**Caenorhabditis elegans sbp-1 (Sterol regulatory element binding protein sbp-1)**

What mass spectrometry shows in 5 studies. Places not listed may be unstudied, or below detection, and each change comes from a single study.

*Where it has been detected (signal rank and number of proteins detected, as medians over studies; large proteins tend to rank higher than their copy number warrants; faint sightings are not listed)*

whole body [no. 2000 of 5700 (2 studies, 1200 to 2800)]
young adult [no. 2500 of 4900 (1 study)]
L4 larva [no. 3900 of 6000 (1 study)]

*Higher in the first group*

insoluble protein aggregates from Caenorhabditis elegans; day 6 vs day 0, wild type: 1.5-fold (n=3)